Schizosaccharomyces pombe arc4 – Actin-related protein 2/3 complex subunit 4

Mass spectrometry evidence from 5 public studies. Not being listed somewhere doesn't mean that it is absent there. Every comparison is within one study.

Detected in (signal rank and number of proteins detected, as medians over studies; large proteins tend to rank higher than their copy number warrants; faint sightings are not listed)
  cultured cells — no. 730 of 2400 (3 studies, 680 to 800)

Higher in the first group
  Schizosaccharomyces pombe whole-cell lysates; phosphate-free medium for 8 h vs before starvation: 1.4×
  Schizosaccharomyces pombe whole-cell lysates; phosphate-free medium for 12 h vs before starvation: 1.4×
  Schizosaccharomyces pombe whole-cell lysates; phosphate-free medium for 24 h vs before starvation: 1.5×
  culture medium of Schizosaccharomyces pombe cells grown in defined synthetic medium for 12 h; phosphate starvation for 12 h vs phosphate-replete medium: 3× (n=3)